ADAMTS17 A disintegrin and metalloproteinase with thrombospondin motifs 17 in Homo sapiens

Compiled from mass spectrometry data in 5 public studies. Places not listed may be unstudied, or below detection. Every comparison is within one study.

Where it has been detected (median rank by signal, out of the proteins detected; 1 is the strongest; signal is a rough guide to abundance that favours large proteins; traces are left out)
  lens capsule: rank 230 of 680 (2 studies, 210 to 240)
  transplanted colon organoids: rank 2700 of 6700 (1 study)
  HEK293 cells: rank 7400 of 11000 (1 study)

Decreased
  liver tissue of adults | autoimmune hepatitis vs metabolic dysfunction-associated steatotic liver disease | 1.6-fold (n=15)